== Protein changes in human non-small cell lung tumours versus adjacent normal lung (rows 1–272 of 1089) ==

Tumour tissue and nearby normal-appearing lung were taken from patients undergoing surgery for non-small cell lung cancer, the broad category that includes adenocarcinoma and squamous cell carcinoma. Each piece was homogenized whole and analysed by label-free data-independent mass spectrometry. Because tumours replace the thin alveolar walls with cancer cells and reactive stroma, differences reflect both changes within cells and a shift in which cell types make up the tissue.

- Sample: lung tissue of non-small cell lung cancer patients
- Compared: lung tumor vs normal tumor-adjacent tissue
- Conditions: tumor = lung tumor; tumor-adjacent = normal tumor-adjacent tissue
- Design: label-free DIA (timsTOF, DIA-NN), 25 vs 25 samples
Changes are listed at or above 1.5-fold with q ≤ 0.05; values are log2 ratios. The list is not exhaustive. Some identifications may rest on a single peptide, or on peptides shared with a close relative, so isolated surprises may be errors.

Of 6265 proteins compared, 413 were higher and 676 lower in “tumor” than in “tumor-adjacent”.

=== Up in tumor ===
symbol,protein_name,log2_fold_change,replicates_agreeing
THBS2,Thrombospondin-2,+3.3,22/25
PYCR1,"Pyrroline-5-carboxylate reductase 1, mitochondrial",+2.6,23/25
SLC7A5,Large neutral amino acids transporter small subunit 1,+2.4,23/23
MMP1,Interstitial collagenase,+2.3,17/17
CTHRC1,Collagen triple helix repeat-containing protein 1,+2.3,21/22
SERPINE1,Plasminogen activator inhibitor 1,+2.3,16/18
PLOD2,"Procollagen-lysine,2-oxoglutarate 5-dioxygenase 2",+2.1,21/25
MMP12,Macrophage metalloelastase,+2.0,17/19
MZB1,Marginal zone B- and B1-cell-specific protein,+2.0,22/25
GPX7,Glutathione peroxidase 7,+1.9,22/25
SFRP4,Secreted frizzled-related protein 4,+1.9,20/23
SFRP2,Secreted frizzled-related protein 2,+1.8,20/23
SPP1,Osteopontin,+1.8,19/20
CDK1,Cyclin-dependent kinase 1,+1.8,19/21
FAP,Prolyl endopeptidase FAP,+1.8,21/23
FHL2,Four and a half LIM domains protein 2,+1.8,24/25
DTX2,Probable E3 ubiquitin-protein ligase DTX2,+1.8,15/18
RCN3,Reticulocalbin-3,+1.7,23/25
IGFBP2,Insulin-like growth factor-binding protein 2,+1.7,17/23
MXRA5,Matrix-remodeling-associated protein 5,+1.7,23/25
TMED3,Transmembrane emp24 domain-containing protein 3,+1.7,24/25
MCM2,DNA replication licensing factor MCM2,+1.7,20/23
TIMP1,Metalloproteinase inhibitor 1,+1.6,23/25
MCM7,DNA replication licensing factor MCM7,+1.6,21/24
FOSL2,Fos-related antigen 2,+1.6,19/19
HMGA1,High mobility group protein HMG-I/HMG-Y,+1.6,23/25
FKBP11,Peptidyl-prolyl cis-trans isomerase FKBP11,+1.6,22/25
MT2A,Metallothionein-2,+1.6,22/25
IL4I1,L-amino-acid oxidase,+1.6,20/25
MCM6,DNA replication licensing factor MCM6,+1.6,20/24
KPNA2,Importin subunit alpha-1,+1.6,21/23
COL3A1,Collagen alpha-1(III) chain,+1.6,21/25
SERPINE2,Glia-derived nexin,+1.6,22/25
HMGB3,High mobility group protein B3,+1.6,23/25
FKBP10,Peptidyl-prolyl cis-trans isomerase FKBP10,+1.5,22/25
GOLT1B,Vesicle transport protein GOT1B,+1.5,23/24
KRTCAP2,Dolichyl-diphosphooligosaccharide--protein glycosyltransferase subunit KCP2,+1.5,22/23
SERPINB5,Serpin B5,+1.5,13/18
P3H3,Prolyl 3-hydroxylase 3,+1.5,21/22
ASNS,Asparagine synthetase [glutamine-hydrolyzing],+1.5,23/24
CRABP2,Cellular retinoic acid-binding protein 2,+1.5,19/24
GPX8,Probable glutathione peroxidase 8,+1.5,23/25
PSAT1,Phosphoserine aminotransferase,+1.5,23/25
CTSK,Cathepsin K,+1.5,15/19
CNBP,CCHC-type zinc finger nucleic acid binding protein,+1.5,23/25
MCM4,DNA replication licensing factor MCM4,+1.4,20/24
PANX1,Pannexin-1,+1.4,13/13
MAD2L1,Mitotic spindle assembly checkpoint protein MAD2A,+1.4,20/22
POF1B,Protein POF1B,+1.4,17/20
AAGAB,Alpha- and gamma-adaptin-binding protein p34,+1.4,17/18
ERGIC2,Endoplasmic reticulum-Golgi intermediate compartment protein 2,+1.4,23/24
CDH3,Cadherin-3,+1.4,17/20
HTRA3,Serine protease HTRA3,+1.4,19/22
IGFBP3,Insulin-like growth factor-binding protein 3,+1.4,18/25
P3H1,Prolyl 3-hydroxylase 1,+1.3,21/25
SPATS2,Spermatogenesis-associated serine-rich protein 2,+1.3,23/24
PLIN2,Perilipin-2,+1.3,19/25
MCM3,DNA replication licensing factor MCM3,+1.3,22/25
SEC11C,Signal peptidase complex catalytic subunit SEC11C,+1.3,21/25
LAD1,Ladinin-1,+1.3,19/23
MCM5,DNA replication licensing factor MCM5,+1.3,21/24
CDK18,Cyclin-dependent kinase 18,+1.3,15/16
P4HA1,Prolyl 4-hydroxylase subunit alpha-1,+1.3,22/25
DSP,Desmoplakin,+1.3,21/25
PYCR2,Pyrroline-5-carboxylate reductase 2,+1.3,22/24
PDLIM4,PDZ and LIM domain protein 4,+1.3,22/25
PPIC,Peptidyl-prolyl cis-trans isomerase C,+1.3,19/22
FEN1,Flap endonuclease 1,+1.2,22/25
GPR180,Integral membrane protein GPR180,+1.2,18/18
P4HA2,Prolyl 4-hydroxylase subunit alpha-2,+1.2,22/25
CRELD2,Protein disulfide isomerase CRELD2,+1.2,24/25
H1-5,Histone H1.5,+1.2,24/25
SLC16A3,Monocarboxylate transporter 4,+1.2,21/25
CRTAP,Cartilage-associated protein,+1.2,21/25
CCPG1,Cell cycle progression protein 1,+1.2,19/20
PFN2,Profilin-2,+1.2,23/25
ALDH18A1,Delta-1-pyrroline-5-carboxylate synthase,+1.2,23/25
GFPT2/GFPT1,Glutamine--fructose-6-phosphate aminotransferase [isomerizing] 2,+1.2,23/25
HTRA1,Serine protease HTRA1,+1.2,18/25
RRP7A,Ribosomal RNA-processing protein 7 homolog A,+1.2,19/19
MSI2,RNA-binding protein Musashi homolog 2,+1.1,22/24
POSTN,Periostin,+1.1,21/25
NNMT,Nicotinamide N-methyltransferase,+1.1,22/25
C11orf98,Uncharacterized protein C11orf98,+1.1,24/24
CD38,ADP-ribosyl cyclase/cyclic ADP-ribose hydrolase 1,+1.1,18/24
SPINT2,Kunitz-type protease inhibitor 2,+1.1,18/24
FAM169A,Soluble lamin-associated protein of 75 kDa,+1.1,16/17
HAT1,Histone acetyltransferase type B catalytic subunit,+1.1,25/25
OAT,"Ornithine aminotransferase, mitochondrial",+1.1,23/25
PLPP2,Phospholipid phosphatase 2,+1.1,18/21
FNDC3B,Fibronectin type III domain-containing protein 3B,+1.1,23/25
XYLB,Xylulose kinase,+1.1,13/14
DHX57,Putative ATP-dependent RNA helicase DHX57,+1.1,16/17
TNC,Tenascin,+1.1,20/25
ERO1B/ERO1A,ERO1-like protein beta,+1.1,23/25
VCAM1,Vascular cell adhesion protein 1,+1.1,19/25
B4GALT1,"Beta-1,4-galactosyltransferase 1",+1.1,21/24
OCIAD2,OCIA domain-containing protein 2,+1.0,21/24
PPAT,Amidophosphoribosyltransferase,+1.0,23/25
ADI1,Acireductone dioxygenase,+1.0,23/25
MAN1B1,"Endoplasmic reticulum mannosyl-oligosaccharide 1,2-alpha-mannosidase",+1.0,20/21
GNPNAT1,Glucosamine 6-phosphate N-acetyltransferase,+1.0,21/25
SEC22A,Vesicle-trafficking protein SEC22a,+1.0,15/15
PLOD1,"Procollagen-lysine,2-oxoglutarate 5-dioxygenase 1",+1.0,20/25
IGF2BP3/IGF2BP1/IGF2BP2,Insulin-like growth factor 2 mRNA-binding protein 3,+1.0,19/23
ALDH1L2,Mitochondrial 10-formyltetrahydrofolate dehydrogenase,+1.0,20/25
ALDH1L1/ALDH1L2,Cytosolic 10-formyltetrahydrofolate dehydrogenase,+1.0,20/23
SPCS1,Signal peptidase complex subunit 1,+1.0,24/25
ERCC2,General transcription and DNA repair factor IIH helicase subunit XPD,+1.0,16/18
HSP90AB2P,Putative heat shock protein HSP 90-beta 2,+1.0,14/16
DSC2,Desmocollin-2,+1.0,16/19
JPT1,Jupiter microtubule associated homolog 1,+1.0,24/25
COIL,Coilin,+1.0,21/22
PRDX4,Peroxiredoxin-4,+1.0,23/25
MORC2,ATPase MORC2,+1.0,16/21
MSH6,DNA mismatch repair protein Msh6,+1.0,24/25
CLPTM1L,Lipid scramblase CLPTM1L,+1.0,23/25
ISG20,Interferon-stimulated gene 20 kDa protein,+1.0,21/25
ANKZF1,tRNA endonuclease ANKZF1,+1.0,20/22
MX2,Interferon-induced GTP-binding protein Mx2,+1.0,20/25
MLF2,Myeloid leukemia factor 2,+1.0,24/24
SEC24D,Protein transport protein Sec24D,+1.0,23/25
JPT2,Jupiter microtubule associated homolog 2,+1.0,23/24
MMP14,Matrix metalloproteinase-14,+1.0,20/25
CEBPZ,CCAAT/enhancer-binding protein zeta,+1.0,21/25
SMPDL3B,Acid sphingomyelinase-like phosphodiesterase 3b,+1.0,20/21
UCHL1,Ubiquitin carboxyl-terminal hydrolase isozyme L1,+1.0,21/25
COL5A1,Collagen alpha-1(V) chain,+1.0,19/24
ERO1A,ERO1-like protein alpha,+1.0,23/25
TUBB2B,Tubulin beta-2B chain,+1.0,16/19
AFAP1,Actin filament-associated protein 1,+1.0,15/18
FTL,Ferritin light chain,+1.0,19/25
METTL1,tRNA (guanine-N(7)-)-methyltransferase,+1.0,18/20
HSPA13,Heat shock 70 kDa protein 13,+0.9,21/24
AHNAK2,Protein AHNAK2,+0.9,17/24
GALNS,N-acetylgalactosamine-6-sulfatase,+0.9,22/25

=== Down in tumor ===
gene_name,protein_name,log2_fold_change,replicates_agreeing
AGER,Advanced glycosylation end product-specific receptor,-4.5,13/15
CA4,Carbonic anhydrase 4,-3.5,13/15
CAVIN2,Caveolae-associated protein 2,-3.5,23/25
CLIC5,Chloride intracellular channel protein 5,-3.4,13/15
SFTPA2/SFTPA1,Pulmonary surfactant-associated protein A2,-3.1,22/23
COL6A6,Collagen alpha-6(VI) chain,-3.1,20/21
CAV3/CAV1,Caveolin-3,-3.0,24/25
CAV2,Caveolin-2,-3.0,23/25
AQP1,Aquaporin-1,-2.9,21/23
CALCRL,Calcitonin gene-related peptide type 1 receptor,-2.9,20/22
CAV1,Caveolin-1,-2.8,23/25
FABP4,"Fatty acid-binding protein, adipocyte",-2.8,23/25
AQP4,Aquaporin-4,-2.8,13/15
KANK3,KN motif and ankyrin repeat domain-containing protein 3,-2.8,21/23
CD36,Platelet glycoprotein 4,-2.7,24/25
CAVIN1,Caveolae-associated protein 1,-2.6,23/25
MB,Myoglobin,-2.6,13/13
EHD2,EH domain-containing protein 2,-2.6,23/25
ADH1B/ADH1C,All-trans-retinol dehydrogenase [NAD(+)] ADH1B,-2.6,22/25
SUSD2,Sushi domain-containing protein 2,-2.5,22/24
CLIC3,Chloride intracellular channel protein 3,-2.5,19/21
GPRC5A,Retinoic acid-induced protein 3,-2.5,18/20
CD34,Hematopoietic progenitor cell antigen CD34,-2.5,24/25
CLEC14A,C-type lectin domain family 14 member A,-2.5,20/21
BCAM,Basal cell adhesion molecule,-2.5,24/25
HSPA12B,Heat shock 70 kDa protein 12B,-2.5,21/23
SCEL,Sciellin,-2.5,16/19
OLFML1,Olfactomedin-like protein 1,-2.4,24/25
SLC4A1,Band 3 anion transport protein,-2.4,23/25
FHL1,Four and a half LIM domains protein 1,-2.4,24/25
PODXL,Podocalyxin,-2.4,23/25
CLDN5,Claudin-5,-2.4,15/17
RASIP1,Ras-interacting protein 1,-2.3,20/22
SPTB,"Spectrin beta chain, erythrocytic",-2.3,23/25
SFTPD,Pulmonary surfactant-associated protein D,-2.3,16/19
LAMA3,Laminin subunit alpha-3,-2.3,22/24
SLCO2A1,Solute carrier organic anion transporter family member 2A1,-2.3,14/16
PPBP,Platelet basic protein,-2.3,22/23
CD55,Complement decay-accelerating factor,-2.3,23/25
AOC3,Amine oxidase [copper-containing] 3,-2.3,24/25
JAM2,Junctional adhesion molecule B,-2.3,16/18
LAMB2,Laminin subunit beta-2,-2.3,24/25
NHERF2,Na(+)/H(+) exchange regulatory cofactor NHE-RF2,-2.3,23/25
CD93,Complement component C1q receptor,-2.3,21/23
CDH5,Cadherin-5,-2.2,20/22
SELENBP1,Methanethiol oxidase,-2.2,22/25
COL6A5,Collagen alpha-5(VI) chain,-2.2,10/12
ACE,Angiotensin-converting enzyme,-2.2,24/25
ABCA3,Phospholipid-transporting ATPase ABCA3,-2.2,15/17
TNXB,Tenascin-X,-2.2,23/25
THBD,Thrombomodulin,-2.2,21/23
ANXA3,Annexin A3,-2.2,22/25
CA1,Carbonic anhydrase 1,-2.2,23/25
EPB42,Protein 4.2,-2.2,21/23
MMRN2,Multimerin-2,-2.2,22/24
HBQ1,Hemoglobin subunit theta-1,-2.1,13/14
PCDH1,Protocadherin-1,-2.1,20/22
LAMA5,Laminin subunit alpha-5,-2.1,24/25
CA2,Carbonic anhydrase 2,-2.1,24/25
SPTA1,"Spectrin alpha chain, erythrocytic 1",-2.1,21/23
ANK1,Ankyrin-1,-2.1,22/24
PALM2AKAP2,PALM2-AKAP2 fusion protein,-2.1,23/25
HBG1/HBG2,Hemoglobin subunit gamma-1,-2.0,19/24
PRX,Periaxin,-2.0,6/8
AHSP,Alpha-hemoglobin-stabilizing protein,-2.0,15/16
LAMC2,Laminin subunit gamma-2,-2.0,23/25
ESAM,Endothelial cell-selective adhesion molecule,-2.0,17/19
SCN7A,Sodium channel protein type 7 subunit alpha,-2.0,15/16
ACADL,"Long-chain specific acyl-CoA dehydrogenase, mitochondrial",-2.0,4/4
LMO7,LIM domain only protein 7,-2.0,23/25
LIMCH1,LIM and calponin homology domains-containing protein 1,-2.0,22/24
MME,Neprilysin,-1.9,19/22
NOSTRIN,Nostrin,-1.9,18/20
GPD1,"Glycerol-3-phosphate dehydrogenase [NAD(+)], cytoplasmic",-1.9,11/13
TPSB2/TPSAB1,Tryptase beta-2,-1.9,23/25
MYO1C,Unconventional myosin-Ic,-1.9,24/25
ADIRF,Adipogenesis regulatory factor,-1.9,14/17
CLIC2,Chloride intracellular channel protein 2,-1.9,23/25
CA3,Carbonic anhydrase 3,-1.9,17/22
CYB5A,Cytochrome b5,-1.9,22/25
EVPL,Envoplakin,-1.9,20/23
BPGM,Bisphosphoglycerate mutase,-1.9,24/25
ITGA3,Integrin alpha-3,-1.8,23/25
ENPEP,Glutamyl aminopeptidase,-1.8,23/24
FCN3,Ficolin-3,-1.8,20/23
OCLN,Occludin,-1.8,17/21
SBSPON,Somatomedin-B and thrombospondin type-1 domain-containing protein,-1.8,12/14
BST2,Bone marrow stromal antigen 2,-1.8,24/25
EHD3,EH domain-containing protein 3,-1.8,22/24
HBG2,Hemoglobin subunit gamma-2,-1.8,17/22
NAPSA,Napsin-A,-1.8,20/25
STXBP6,Syntaxin-binding protein 6,-1.8,10/12
LRRK2,Leucine-rich repeat serine/threonine-protein kinase 2,-1.7,19/21
NPNT,Nephronectin,-1.7,22/25
SFTPB,Pulmonary surfactant-associated protein B,-1.7,18/24
HBE1/HBG1/HBG2,Hemoglobin subunit epsilon,-1.7,16/21
RRAS/RRAS2,Ras-related protein R-Ras,-1.7,24/25
PECAM1,Platelet endothelial cell adhesion molecule,-1.7,23/25
SARG,Specifically androgen-regulated gene protein,-1.7,16/21
LAMB3,Laminin subunit beta-3,-1.7,23/25
CAT,Catalase,-1.7,25/25
EFNB1,Ephrin-B1,-1.7,17/19
MYH14,Myosin-14,-1.7,22/24
CDH13,Cadherin-13,-1.7,23/25
TPPP3,Tubulin polymerization-promoting protein family member 3,-1.7,20/24
TNS1,Tensin-1,-1.7,23/25
TPPP,Tubulin polymerization-promoting protein,-1.7,17/20
JCAD,Junctional cadherin 5-associated protein,-1.7,22/24
PPL,Periplakin,-1.7,21/23
CAVIN3,Caveolae-associated protein 3,-1.7,22/25
EPB41L5,Band 4.1-like protein 5,-1.7,18/20
CES1P1,Putative inactive carboxylesterase 4,-1.7,18/23
ITGA1,Integrin alpha-1,-1.6,23/25
S100A3,Protein S100-A3,-1.6,8/10
MAOA,Amine oxidase [flavin-containing] A,-1.6,21/25
SLPI,Antileukoproteinase,-1.6,20/22
STX11,Syntaxin-11,-1.6,20/23
TNFSF10,Tumor necrosis factor ligand superfamily member 10,-1.6,21/23
GNG11,Guanine nucleotide-binding protein G(I)/G(S)/G(O) subunit gamma-11,-1.6,8/10
MAB21L4,Protein mab-21-like 4,-1.6,14/16
ACP5,Tartrate-resistant acid phosphatase type 5,-1.6,20/24
SPTBN2/SPTB/SPTBN1,"Spectrin beta chain, non-erythrocytic 2",-1.6,24/25
HBD/HBB,Hemoglobin subunit delta,-1.6,23/25
EHD1,EH domain-containing protein 1,-1.6,23/25
PGM5,Phosphoglucomutase-like protein 5,-1.6,20/25
VAMP5,Vesicle-associated membrane protein 5,-1.6,21/23
MRC1,Macrophage mannose receptor 1,-1.6,22/25
LYVE1,Lymphatic vessel endothelial hyaluronic acid receptor 1,-1.6,13/15
TJP2,Tight junction protein 2,-1.6,23/25
AK1,Adenylate kinase isoenzyme 1,-1.6,24/25
WFS1,Wolframin,-1.6,25/25
H1-2,Histone H1.2,-1.6,19/25
CACNA2D2,Voltage-dependent calcium channel subunit alpha-2/delta-2,-1.5,10/12
GDF10,Growth/differentiation factor 10,-1.5,8/10
TJP1,Tight junction protein 1,-1.5,23/25
VSIG2,V-set and immunoglobulin domain-containing protein 2,-1.5,6/7

Lower in tumours are markers of the gas-exchange surface: AGER and CLIC5 of alveolar type I cells, surfactant protein A, and capillary endothelial proteins such as CA4, CLEC14A, CALCRL, aquaporin-1 and the caveolins. Higher are cancer-associated fibroblast and matrix-remodelling proteins (THBS2, CTHRC1, FAP, PLOD2, MMP1, SERPINE1) and proliferation markers CDK1, MCM2 and MCM7. Much of this list therefore reflects the replacement of alveolar and vascular tissue by tumour and stroma, and the lower red-cell proteins such as band 3 partly reflect the less blood-filled tumour tissue.